Secreted protein (PA0827) in Pseudomonas aeruginosa

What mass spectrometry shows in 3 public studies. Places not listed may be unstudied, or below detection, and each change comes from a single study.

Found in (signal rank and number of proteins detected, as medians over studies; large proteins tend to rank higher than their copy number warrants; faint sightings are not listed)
- cultured cells (Pseudomonas aeruginosa with Pseudomonas phage WCHPA-P1); rank 2000 of 3400 (1 study)
- cultured cells; rank 2700 of 4100 (1 study)

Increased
- Pseudomonas aeruginosa PAO1 cells; 10 µM D3 vs DMSO: 1.5× (n=4)